Repulsive guidance molecule B (RGMB) in Homo sapiens

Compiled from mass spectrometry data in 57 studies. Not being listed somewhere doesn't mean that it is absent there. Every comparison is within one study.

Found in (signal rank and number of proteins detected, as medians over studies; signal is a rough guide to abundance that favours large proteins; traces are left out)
cerebrospinal fluid — rank 370 of 820 (25 studies, middle half 320 to 460)
pluripotent stem cell-derived neurons — rank 2400 of 4100 (1 study)
BJ-5ta cells — rank 3700 of 6400 (1 study)
IMR-90 cells — rank 4100 of 7500 (1 study)
fibroblasts — rank 4400 of 7600 (1 study)
medulloblastoma — rank 5500 of 8200 (1 study)
medulloblastoma tumor — rank 5600 of 8300 (1 study)
iPSC-derived neural cells — rank 5600 of 8300 (1 study)
ARPE-19 cells — rank 5700 of 8300 (1 study)

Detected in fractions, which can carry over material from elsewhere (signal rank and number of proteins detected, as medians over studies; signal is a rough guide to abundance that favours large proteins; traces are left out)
RKO cells, culture medium — rank 330 of 2200 (1 study)
stem cells from human exfoliated deciduous teeth, culture medium — rank 500 of 2100 (1 study)
myotubes, culture medium — rank 550 of 2500 (1 study)
neuroblastoma xenograft, plasma membrane — rank 840 of 4400 (1 study)
dental pulp stem cells, culture medium — rank 600 of 2300 (1 study)
colorectal cancer organoids, culture medium — rank 1100 of 3700 (1 study)

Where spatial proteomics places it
plasma membrane — SGBS preadipocytes, iNeurons

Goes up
14 days of differentiation (PBS) vs undifferentiated — human neural stem cells differentiated in culture for 14 days vs human neural stem cells in culture — 3.3x (n=3)
embryoid body differentiation vs undifferentiated stem cells — embryoid bodies differentiated from human HS980 embryonic stem cells vs human HS980 embryonic stem cells — 1.3x (n=3)
replicative senescent vs proliferative — NP-40-insoluble fraction of human IMR90 lung fibroblasts — 1.8x (n=4)
Inflachromene (5 days) vs untreated — proliferative early-passage human IMR90 lung fibroblasts — 2.2x (n=3)
day 7 of neuronal induction vs undifferentiated iPSCs — human iPSC-derived cells carrying doxycycline-inducible NGN2, cultured feeder-free — quantified only in Day 7 neurons (n=3)
day 7 of neuronal differentiation vs undifferentiated iPSCs — human KOLF2.1J iPSCs differentiated into neurons in culture — quantified only in day 7 (n=5)
day 10 of neuronal differentiation vs undifferentiated iPSCs — human KOLF2.1J iPSCs differentiated into neurons in culture — quantified only in day 10 (n=5)
day 14 of neuronal differentiation vs undifferentiated iPSCs — human KOLF2.1J iPSCs differentiated into neurons in culture — quantified only in day 14 (n=5)
day 21 of neuronal differentiation vs undifferentiated iPSCs — human KOLF2.1J iPSCs differentiated into neurons in culture — quantified only in day 21 (n=5)
day 28 of neuronal differentiation vs undifferentiated iPSCs — human KOLF2.1J iPSCs differentiated into neurons in culture — quantified only in day 28 (n=5)
IL-1β priming vs unprimed — conditioned medium of placenta-derived mesenchymal stromal cells from human donors — 1.8x (n=3)
differentiated vs undifferentiated, wild type — human SH-SY5Y neuroblastoma cells — quantified only in Diff WT (n=3)
aging vs control — human WI-38 fibroblast cells — 2x

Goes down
about 31-33 weeks vs about 20 weeks of gestation — albumin-depleted amniotic fluid from pregnant women — 1.5x (n=7)
CHIR99021 vs untreated — concentrated conditioned medium of human bone marrow-derived multipotent stromal cells cultured in serum-free medium — 1.5x (n=4)
CHIR99021 plus IFN-gamma vs untreated — concentrated conditioned medium of human bone marrow-derived multipotent stromal cells cultured in serum-free medium — 1.5x (n=4)
subarachnoid hemorrhage vs control — cerebrospinal fluid from human patients — 2.1x (n=4)
FBL knockdown vs scrambled control, 48 h — cultured human cells — 1.8x (n=3)
FBL knockdown vs scrambled control, 96 h — cultured human cells — 1.5x (n=3)
STM METTL3 inhibitor vs DMSO — secreted proteins in conditioned medium of cultured human cells — 1.3x (n=4)
vaccinia virus infection (18 h) vs mock — human HFFF-TERT fibroblasts, cell-surface glycoprotein enrichment — 2.7x (n=2)
DMAG-17 (3 days) vs untreated — proliferative early-passage human IMR90 lung fibroblasts — 2.4x (n=3)
iPSC 201B7 vs parental dermal fibroblasts — human induced pluripotent stem cells 201B7 vs human dermal fibroblasts HDF1388 in culture — quantified only in Fibroblasts (n=3)
crenolanib vs PDGFB — conditioned medium of human pancreatic stellate cells — 1.7x (n=3)

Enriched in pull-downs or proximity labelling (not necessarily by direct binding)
anti-PD-L1 proximity biotinylation pull-down vs IgG1 isotype control — streptavidin pull-downs of surface proximity-biotinylated proteins from human BLM melanoma cells — 5.8x (n=3)
anti-AAK1 IP from wild-type vs AAK1 knockout cells — anti-AAK1 immunoprecipitates from human hTERT RPE1 cells — quantified only in wild-type IP (n=4)

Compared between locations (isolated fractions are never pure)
extracellular vesicles vs input CSF — Homo sapiens cerebrospinal fluid — 2.4x lower (n=2, technical repeats)
nuclear vs cytoplasmic fraction, mock-infected — Homo sapiens foreskin fibroblasts — 6.6x higher (n=3)